Macaca fascicularis GLUL – Glutamine synthetase

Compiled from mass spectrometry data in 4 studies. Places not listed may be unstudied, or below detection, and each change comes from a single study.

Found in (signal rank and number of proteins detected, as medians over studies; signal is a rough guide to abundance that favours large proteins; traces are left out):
  cerebral cortex | rank 72 of 5300 (1 study)
  spinal cord | rank 160 of 5200 (1 study)
  sperm | rank 100 of 1500 (1 study)
  liver | rank 600 of 4300 (1 study)

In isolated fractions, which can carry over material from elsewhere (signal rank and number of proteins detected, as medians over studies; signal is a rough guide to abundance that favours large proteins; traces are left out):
  cerebral cortex, synaptosomes | rank 58 of 7900 (1 study)